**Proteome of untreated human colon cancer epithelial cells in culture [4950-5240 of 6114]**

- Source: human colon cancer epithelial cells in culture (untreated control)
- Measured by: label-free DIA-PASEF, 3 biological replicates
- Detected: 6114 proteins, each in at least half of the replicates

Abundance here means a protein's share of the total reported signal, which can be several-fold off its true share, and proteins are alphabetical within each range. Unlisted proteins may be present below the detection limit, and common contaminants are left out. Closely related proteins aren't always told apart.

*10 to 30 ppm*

| symbol | protein id | name |
| --- | --- | --- |
| ABHD12 | Q8N2K0 | Lysophosphatidylserine lipase ABHD12 |
| ABL1 | P00519 | Tyrosine-protein kinase ABL1 |
| ACP2 | P11117 | Lysosomal acid phosphatase |
| ACTR1B | P42025 | Beta-centractin |
| ADAM15 | Q13444 | Disintegrin and metalloproteinase domain-containing protein 15 |
| AGAP1 | Q9UPQ3 | Arf-GAP with GTPase, ANK repeat and PH domain-containing protein 1 |
| AKAP17A | Q02040 | A-kinase anchor protein 17A |
| ANKLE2 | Q86XL3 | Ankyrin repeat and LEM domain-containing protein 2 |
| AP3M2 | P53677 | AP-3 complex subunit mu-2 |
| APBB2 | Q92870 | Amyloid beta precursor protein binding family B member 2 |
| ARFRP1 | Q13795 | ADP-ribosylation factor-related protein 1 |
| ARHGEF18 | Q6ZSZ5 | Rho guanine nucleotide exchange factor 18 |
| ARL6 | Q9H0F7 | ADP-ribosylation factor-like protein 6 |
| ARRB2 | P32121 | Beta-arrestin-2 |
| ATP6V0A1 | Q93050 | V-type proton ATPase 116 kDa subunit a 1 |
| AUP1 | Q9Y679 | Lipid droplet-regulating VLDL assembly factor AUP1 |
| BACC1 | Q8IXM2 | BPTF-associated chromatin complex component 1 |
| BLM | P54132 | RecQ-like DNA helicase BLM |
| BLOC1S5 | Q8TDH9 | Biogenesis of lysosome-related organelles complex 1 subunit 5 |
| BRD9 | Q9H8M2 | Bromodomain-containing protein 9 |
| CAMKK2 | Q96RR4 | Calcium/calmodulin-dependent protein kinase kinase 2 |
| CAP2 | P40123 | Adenylyl cyclase-associated protein 2 |
| CASKIN2 | Q8WXE0 | Caskin-2 |
| CASP3 | P42574 | Caspase-3 |
| CCNE1 | P24864 | G1/S-specific cyclin-E1 |
| CDIPT | O14735 | CDP-diacylglycerol--inositol 3-phosphatidyltransferase |
| CDK16 | Q00536 | Cyclin-dependent kinase 16 |
| CDK8 | P49336 | Cyclin-dependent kinase 8 |
| CENATAC | Q86UT8 | Centrosomal AT-AC splicing factor |
| CEP78 | Q5JTW2 | Centrosomal protein of 78 kDa |
| CEP95 | Q96GE4 | Centrosomal protein of 95 kDa |
| CEP97 | Q8IW35 | Centrosomal protein of 97 kDa |
| CFAP36 | Q96G28 | Cilia- and flagella-associated protein 36 |
| CHD3 | Q12873 | Chromodomain-helicase-DNA-binding protein 3 |
| CHD7 | Q9P2D1 | Chromodomain-helicase-DNA-binding protein 7 |
| CHD8 | Q9HCK8 | Chromodomain-helicase-DNA-binding protein 8 |
| CIC | Q96RK0 | Protein capicua homolog |
| CLSPN | Q9HAW4 | Claspin |
| CRACD | Q6ZU35 | Capping protein-inhibiting regulator of actin dynamics |
| CRACR2A | Q9BSW2 | EF-hand calcium-binding domain-containing protein 4B |
| CRTC3 | Q6UUV7 | CREB-regulated transcription coactivator 3 |
| CTDSP1 | Q9GZU7 | Carboxy-terminal domain RNA polymerase II polypeptide A small phosphatase 1 |
| CTDSPL | O15194 | CTD small phosphatase-like protein |
| CTNNAL1 | Q9UBT7 | Alpha-catulin |
| CYFIP2 | Q96F07 | Cytoplasmic FMR1-interacting protein 2 |
| DCP1B | Q8IZD4 | mRNA-decapping enzyme 1B |
| DECR2 | Q9NUI1 | Peroxisomal 2,4-dienoyl-CoA reductase [(3E)-enoyl-CoA-producing] |
| DENND1A | Q8TEH3 | DENN domain-containing protein 1A |
| DGAT1 | O75907 | Diacylglycerol O-acyltransferase 1 |
| DHRS7B | Q6IAN0 | Dehydrogenase/reductase SDR family member 7B |
| DLG5 | Q8TDM6 | Disks large homolog 5 |
| DNAJB12 | Q9NXW2 | DnaJ homolog subfamily B member 12 |
| DNAJB14 | Q8TBM8 | DnaJ homolog subfamily B member 14 |
| DNAJC5 | Q9H3Z4 | DnaJ homolog subfamily C member 5 |
| DOCK1 | Q14185 | Dedicator of cytokinesis protein 1 |
| DPYSL5 | Q9BPU6 | Dihydropyrimidinase-related protein 5 |
| DVL1 | O14640 | Segment polarity protein dishevelled homolog DVL-1 |
| ECE1 | P42892 | Endothelin-converting enzyme 1 |
| EGFL7 | Q9UHF1 | Epidermal growth factor-like protein 7 |
| ELAC1 | Q9H777 | Zinc phosphodiesterase ELAC protein 1 |
| ELOA | Q14241 | Elongin-A |
| EMC4 | Q5J8M3 | ER membrane protein complex subunit 4 |
| ERAP1 | Q9NZ08 | Endoplasmic reticulum aminopeptidase 1 |
| ERCC6 | Q03468 | DNA excision repair protein ERCC-6 |
| ERI3 | O43414 | ERI1 exoribonuclease 3 |
| ESS2 | Q96DF8 | Splicing factor ESS-2 homolog |
| ETFDH | Q16134 | Electron transfer flavoprotein-ubiquinone oxidoreductase, mitochondrial |
| FAM83D | Q9H4H8 | Protein FAM83D |
| FAM83F | Q8NEG4 | Protein FAM83F |
| FAM89B | Q8N5H3 | Leucine repeat adapter protein 25 |
| FANCA | O15360 | Fanconi anemia group A protein |
| FAS | P25445 | Tumor necrosis factor receptor superfamily member 6 |
| FBXO38 | Q6PIJ6 | F-box only protein 38 |
| FBXO44 | Q9H4M3 | F-box only protein 44 |
| FBXO9 | Q9UK97 | F-box only protein 9 |
| FGFR4 | P22455 | Fibroblast growth factor receptor 4 |
| FHIP2A | Q5W0V3 | FHF complex subunit HOOK interacting protein 2A |
| FLCN | Q8NFG4 | Folliculin |
| FLVCR1 | Q9Y5Y0 | Choline/ethanolamine transporter FLVCR1 |
| FOXO1 | Q12778 | Forkhead box protein O1 |
| FURIN | P09958 | Furin |
| GDPD1 | Q8N9F7 | Lysophospholipase D GDPD1 |
| GFPT2 | O94808 | Glutamine--fructose-6-phosphate aminotransferase [isomerizing] 2 |
| GGA2 | Q9UJY4 | ADP-ribosylation factor-binding protein GGA2 |
| GIT2 | Q14161 | ARF GTPase-activating protein GIT2 |
| GOLM2 | Q6P4E1 | Protein GOLM2 |
| GPAT2 | Q6NUI2 | Glycerol-3-phosphate acyltransferase 2, mitochondrial |
| GPAT3 | Q53EU6 | Glycerol-3-phosphate acyltransferase 3 |
| GPATCH1 | Q9BRR8 | G patch domain-containing protein 1 |
| GPSM1 | Q86YR5 | G-protein-signaling modulator 1 |
| GRB7 | Q14451 | Growth factor receptor-bound protein 7 |
| HAUS1 | Q96CS2 | HAUS augmin-like complex subunit 1 |
| HAUS3 | Q68CZ6 | HAUS augmin-like complex subunit 3 |
| HDAC3 | O15379 | Histone deacetylase 3 |
| HDAC6 | Q9UBN7 | Protein deacetylase HDAC6 |
| HDHD3 | Q9BSH5 | Haloacid dehalogenase-like hydrolase domain-containing protein 3 |
| HELZ | P42694 | Probable helicase with zinc finger domain |
| HLCS | P50747 | Biotin--protein ligase |
| HOXB4 | P17483 | Homeobox protein Hox-B4 |
| IKBKB | O14920 | Inhibitor of nuclear factor kappa-B kinase subunit beta |
| INPP4A | Q96PE3 | Inositol polyphosphate-4-phosphatase type I A |
| IPO13 | O94829 | Importin-13 |
| IQGAP3 | Q86VI3 | Ras GTPase-activating-like protein IQGAP3 |
| IQSEC1 | Q6DN90 | IQ motif and SEC7 domain-containing protein 1 |
| IRF5 | Q13568 | Interferon regulatory factor 5 |
| KAT5 | Q92993 | Histone acetyltransferase KAT5 |
| KBTBD4 | Q9NVX7 | Kelch repeat and BTB domain-containing protein 4 |
| KDM2B | Q8NHM5 | Lysine-specific demethylase 2B |
| KDM4B | O94953 | Lysine-specific demethylase 4B |
| KHNYN | O15037 | Protein KHNYN |
| KIAA1191 | Q96A73 | Putative monooxygenase p33MONOX |
| KIF13A | Q9H1H9 | Kinesin-like protein KIF13A |
| KIF18A | Q8NI77 | Kinesin-like protein KIF18A |
| KIF20A | O95235 | Kinesin-like protein KIF20A |
| KITLG | P21583 | Kit ligand |
| KLHL12 | Q53G59 | Kelch-like protein 12 |
| KNL1 | Q8NG31 | Outer kinetochore KNL1 complex subunit KNL1 |
| LARP6 | Q9BRS8 | La-related protein 6 |
| LIAS | O43766 | Lipoyl synthase, mitochondrial |
| LIN9 | Q5TKA1 | Protein lin-9 homolog |
| LLGL1 | Q15334 | Lethal(2) giant larvae protein homolog 1 |
| MAGED1 | Q9Y5V3 | Melanoma-associated antigen D1 |
| MAN1A1 | P33908 | Mannosyl-oligosaccharide 1,2-alpha-mannosidase IA |
| MAPK12 | P53778 | Mitogen-activated protein kinase 12 |
| MARVELD2 | Q8N4S9 | MARVEL domain-containing protein 2 |
| MEAF6 | Q9HAF1 | Chromatin modification-related protein MEAF6 |
| MED11 | Q9P086 | Mediator of RNA polymerase II transcription subunit 11 |
| METTL26 | Q96S19 | Methyltransferase-like 26 |
| MEX3D | Q86XN8 | RNA-binding protein MEX3D |
| MGRN1 | O60291 | E3 ubiquitin-protein ligase MGRN1 |
| MIDEAS | Q6PJG2 | Mitotic deacetylase-associated SANT domain protein |
| MLKL | Q8NB16 | Mixed lineage kinase domain-like protein |
| MLLT10 | P55197 | Protein AF-10 |
| MMADHC | Q9H3L0 | Cobalamin trafficking protein CblD |
| MOCS2 | O96007 | Molybdopterin synthase catalytic subunit |
| MPV17L2 | Q567V2 | Mpv17-like protein 2 |
| MRPS16 | Q9Y3D3 | Small ribosomal subunit protein bS16m |
| MRPS18A | Q9NVS2 | Large ribosomal subunit protein mL66 |
| MT-ND5 | P03915 | NADH-ubiquinone oxidoreductase chain 5 |
| MTFR1L | Q9H019 | Mitochondrial fission regulator 1-like |
| MTG2 | Q9H4K7 | Mitochondrial ribosome-associated GTPase 2 |
| MTM1 | Q13496 | Myotubularin |
| MTMR10 | Q9NXD2 | Myotubularin-related protein 10 |
| MTMR14 | Q8NCE2 | Phosphatidylinositol-3,5-bisphosphate 3-phosphatase MTMR14 |
| MTMR2 | Q13614 | Phosphatidylinositol-3,5-bisphosphate 3-phosphatase MTMR2 |
| MTRF1L | Q9UGC7 | Peptide chain release factor 1-like, mitochondrial |
| MYL9 | P24844 | Myosin regulatory light polypeptide 9 |
| NAAA | Q02083 | N-acylethanolamine-hydrolyzing acid amidase |
| NAXD | Q8IW45 | ATP-dependent (S)-NAD(P)H-hydrate dehydratase |
| NCAPH2 | Q6IBW4 | Condensin-2 complex subunit H2 |
| NCOA3 | Q9Y6Q9 | Nuclear receptor coactivator 3 |
| NECTIN2 | Q92692 | Nectin-2 |
| NEK1 | Q96PY6 | Serine/threonine-protein kinase Nek1 |
| NEPRO | Q6NW34 | Nucleolus and neural progenitor protein |
| NFATC2 | Q13469 | Nuclear factor of activated T-cells, cytoplasmic 2 |
| NFX1 | Q12986 | Transcriptional repressor NF-X1 |
| NME6 | O75414 | Nucleoside diphosphate kinase 6 |
| NMI | Q13287 | N-myc-interactor |
| NOTCH2 | Q04721 | Neurogenic locus notch homolog protein 2 |
| NPAT | Q14207 | Protein NPAT |
| NR2C2 | P49116 | Nuclear receptor subfamily 2 group C member 2 |
| NSD1 | Q96L73 | Histone-lysine N-methyltransferase, H3 lysine-36 specific |
| NSMCE2 | Q96MF7 | E3 SUMO-protein ligase NSE2 |
| NSUN6 | Q8TEA1 | tRNA (cytosine(72)-C(5))-methyltransferase NSUN6 |
| NUMBL | Q9Y6R0 | Numb-like protein |
| ODF2 | Q5BJF6 | Outer dense fiber protein 2 |
| OSBPL6 | Q9BZF3 | Oxysterol-binding protein-related protein 6 |
| PAAT | Q9H8K7 | ATPase PAAT |
| PARP12 | Q9H0J9 | Protein mono-ADP-ribosyltransferase PARP12 |
| PARVB | Q9HBI1 | Beta-parvin |
| PEX1 | O43933 | Peroxisomal ATPase PEX1 |
| PFKFB4 | Q16877 | 6-phosphofructo-2-kinase/fructose-2,6-bisphosphatase 4 |
| PHC3 | Q8NDX5 | Polyhomeotic-like protein 3 |
| PHF12 | Q96QT6 | PHD finger protein 12 |
| PHF13 | Q86YI8 | PHD finger protein 13 |
| PHKA1 | P46020 | Phosphorylase b kinase regulatory subunit alpha, skeletal muscle isoform |
| PHKB | Q93100 | Phosphorylase b kinase regulatory subunit beta |
| PIK3R1 | P27986 | Phosphatidylinositol 3-kinase regulatory subunit alpha |
| PKIG | Q9Y2B9 | cAMP-dependent protein kinase inhibitor gamma |
| PKNOX1 | P55347 | Homeobox protein PKNOX1 |
| PLEKHF1 | Q96S99 | Pleckstrin homology domain-containing family F member 1 |
| PLEKHG3 | A1L390 | Pleckstrin homology domain-containing family G member 3 |
| PLEKHO2 | Q8TD55 | Pleckstrin homology domain-containing family O member 2 |
| POLR3D | P05423 | DNA-directed RNA polymerase III subunit RPC4 |
| POMGNT2 | Q8NAT1 | Protein O-linked-mannose beta-1,4-N-acetylglucosaminyltransferase 2 |
| PPM1D | O15297 | Protein phosphatase 1D |
| PPM1F | P49593 | Protein phosphatase 1F |
| PPP1R16A | Q96I34 | Protein phosphatase 1 regulatory subunit 16A |
| PPP1R21 | Q6ZMI0 | Protein phosphatase 1 regulatory subunit 21 |
| PRDM10 | Q9NQV6 | PR domain zinc finger protein 10 |
| PTAR1 | Q7Z6K3 | Protein prenyltransferase alpha subunit repeat-containing protein 1 |
| PUS7L | Q9H0K6 | Pseudouridylate synthase PUS7L |
| R3HCC1 | Q9Y3T6 | R3H and coiled-coil domain-containing protein 1 |
| RAB4B | P61018 | Ras-related protein Rab-4B |
| RABGAP1L | Q5R372 | Rab GTPase-activating protein 1-like |
| RAD1 | O60671 | Cell cycle checkpoint protein RAD1 |
| RAD17 | O75943 | Cell cycle checkpoint protein RAD17 |
| RAP2A | P10114 | Ras-related protein Rap-2a |
| RB1CC1 | Q8TDY2 | RB1-inducible coiled-coil protein 1 |
| RBFA | Q8N0V3 | Putative ribosome-binding factor A, mitochondrial |
| RC3H1 | Q5TC82 | Roquin-1 |
| RCCD1 | A6NED2 | RCC1 domain-containing protein 1 |
| REL | Q04864 | Proto-oncogene c-Rel |
| RETREG3 | Q86VR2 | Reticulophagy regulator 3 |
| RFX5 | P48382 | DNA-binding protein RFX5 |
| RIC8B | Q9NVN3 | Chaperone Ric-8B |
| RINT1 | Q6NUQ1 | RAD50-interacting protein 1 |
| RNASEH1 | O60930 | Ribonuclease H1 |
| RNF181 | Q9P0P0 | E3 ubiquitin-protein ligase RNF181 |
| RPAP1 | Q9BWH6 | RNA polymerase II-associated protein 1 |
| RPAP2 | Q8IXW5 | Putative RNA polymerase II subunit B1 CTD phosphatase RPAP2 |
| RPUSD3 | Q6P087 | Mitochondrial mRNA pseudouridine synthase RPUSD3 |
| RUSC1 | Q9BVN2 | AP-4 complex accessory subunit RUSC1 |
| SAP30 | O75446 | Histone deacetylase complex subunit SAP30 |
| SAV1 | Q9H4B6 | Protein salvador homolog 1 |
| SCAF4 | O95104 | SR-related and CTD-associated factor 4 |
| SCAI | Q8N9R8 | Protein SCAI |
| SCARB2 | Q14108 | Lysosome membrane protein 2 |
| SDR39U1 | Q9NRG7 | Epimerase family protein SDR39U1 |
| SETX | Q7Z333 | Probable helicase senataxin |
| SGO2 | Q562F6 | Shugoshin 2 |
| SLC25A36 | Q96CQ1 | Solute carrier family 25 member 36 |
| SLC27A4 | Q6P1M0 | Long-chain fatty acid transport protein 4 |
| SLC39A6 | Q13433 | Zinc transporter ZIP6 |
| SMPD4 | Q9NXE4 | Sphingomyelin phosphodiesterase 4 |
| SORBS1 | Q9BX66 | Sorbin and SH3 domain-containing protein 1 |
| SPAG1 | Q07617 | Sperm-associated antigen 1 |
| SPAST | Q9UBP0 | Spastin |
| SPDL1 | Q96EA4 | Protein Spindly |
| SPTBN2 | O15020 | Spectrin beta chain, non-erythrocytic 2 |
| SRFBP1 | Q8NEF9 | Serum response factor-binding protein 1 |
| SSX2IP | Q9Y2D8 | Afadin- and alpha-actinin-binding protein |
| ST14 | Q9Y5Y6 | Suppressor of tumorigenicity 14 protein |
| STAT2 | P52630 | Signal transducer and activator of transcription 2 |
| STMN3 | Q9NZ72 | Stathmin-3 |
| SULT1A3 | P0DMM9 | Sulfotransferase 1A3 |
| SYNE2 | Q8WXH0 | Nesprin-2 |
| SYNJ1 | O43426 | Synaptojanin-1 |
| TAF1B | Q53T94 | TATA box-binding protein-associated factor RNA polymerase I subunit B |
| TAF3 | Q5VWG9 | Transcription initiation factor TFIID subunit 3 |
| TAF5L | O75529 | TAF5-like RNA polymerase II p300/CBP-associated factor-associated factor 65 kDa subunit 5L |
| TAF7 | Q15545 | Transcription initiation factor TFIID subunit 7 |
| TARS2 | Q9BW92 | Threonine--tRNA ligase, mitochondrial |
| TBC1D30 | Q9Y2I9 | TBC1 domain family member 30 |
| TBC1D8B | Q0IIM8 | TBC1 domain family member 8B |
| TCP11L1 | Q9NUJ3 | T-complex protein 11-like protein 1 |
| TGIF1 | Q15583 | Homeobox protein TGIF1 |
| THADA | Q6YHU6 | tRNA (32-2'-O)-methyltransferase regulator THADA |
| TMEM106B | Q9NUM4 | Transmembrane protein 106B |
| TMEM14C | Q9P0S9 | Transmembrane protein 14C |
| TOP3A | Q13472 | DNA topoisomerase 3-alpha |
| TP53BP2 | Q13625 | Apoptosis-stimulating of p53 protein 2 |
| TRAF6 | Q9Y4K3 | TNF receptor-associated factor 6 |
| TRAM1 | Q15629 | Translocating chain-associated membrane protein 1 |
| TRAPPC11 | Q7Z392 | Trafficking protein particle complex subunit 11 |
| TRIM2 | Q9C040 | Tripartite motif-containing protein 2 |
| TRIM24 | O15164 | Transcription intermediary factor 1-alpha |
| TRMT61B | Q9BVS5 | tRNA (adenine(58)-N(1))-methyltransferase, mitochondrial |
| TRPT1 | Q86TN4 | tRNA 2'-phosphotransferase 1 |
| TSTD1 | Q8NFU3 | Thiosulfate:glutathione sulfurtransferase |
| TUBE1 | Q9UJT0 | Tubulin epsilon chain |
| UBAC2 | Q8NBM4 | Ubiquitin-associated domain-containing protein 2 |
| UBASH3B | Q8TF42 | Ubiquitin-associated and SH3 domain-containing protein B |
| UBE2F | Q969M7 | NEDD8-conjugating enzyme UBE2F |
| UMAD1 | C9J7I0 | UBAP1-MVB12-associated (UMA)-domain containing protein 1 |
| URB1 | O60287 | Nucleolar pre-ribosomal-associated protein 1 |
| USE1 | Q9NZ43 | Vesicle transport protein USE1 |
| USP32 | Q8NFA0 | Ubiquitin carboxyl-terminal hydrolase 32 |
| USP33 | Q8TEY7 | Ubiquitin carboxyl-terminal hydrolase 33 |
| USP4 | Q13107 | Ubiquitin carboxyl-terminal hydrolase 4 |
| VPS13B | Q7Z7G8 | Intermembrane lipid transfer protein VPS13B |
| VPS45 | Q9NRW7 | Vacuolar protein sorting-associated protein 45 |
| VPS50 | Q96JG6 | Syndetin |
| VRK3 | Q8IV63 | Serine/threonine-protein kinase VRK3 |
| WASH3P | C4AMC7 | Putative WAS protein family homolog 3 |
| WDR24 | Q96S15 | GATOR2 complex protein WDR24 |
| WDR54 | Q9H977 | WD repeat-containing protein 54 |
| WRAP73 | Q9P2S5 | WD repeat-containing protein WRAP73 |
| YEATS4 | O95619 | YEATS domain-containing protein 4 |
| ZC3HAV1L | Q96H79 | Zinc finger CCCH-type antiviral protein 1-like |
| ZCCHC9 | Q8N567 | Zinc finger CCHC domain-containing protein 9 |
| ZDHHC5 | Q9C0B5 | Palmitoyltransferase ZDHHC5 |
| ZFP36L1 | Q07352 | mRNA decay activator protein ZFP36L1 |
| ZHX2 | Q9Y6X8 | Zinc fingers and homeoboxes protein 2 |
| ZNF131 | P52739 | Zinc finger protein 131 |
| ZNF143 | P52747 | Zinc finger protein 143 |
| ZNF22 | P17026 | Zinc finger protein 22 |
| ZNF511 | Q8NB15 | Zinc finger protein 511 |
| ZNF592 | Q92610 | Zinc finger protein 592 |
| ZNF687 | Q8N1G0 | Zinc finger protein 687 |
| ZSCAN31 | Q96LW9 | Zinc finger and SCAN domain-containing protein 31 |